ZEAMMB73_Zm00001d023222 (E1 ubiquitin-activating enzyme), Zea mays

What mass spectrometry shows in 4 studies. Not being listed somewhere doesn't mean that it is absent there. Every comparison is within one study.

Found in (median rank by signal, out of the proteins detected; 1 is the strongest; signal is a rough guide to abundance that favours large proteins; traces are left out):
root (Zea mays with Herbaspirillum seropedicae) [rank 430 of 1000 (1 study)]
leaf [rank 800 of 1700 (1 study)]
root [rank 1500 of 3700 (2 studies, 1400 to 1600)]

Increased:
leaves of drought-sensitive popcorn inbred line L61 (Zea mays var. everta) | water stress vs well-watered | 1.7-fold (n=3)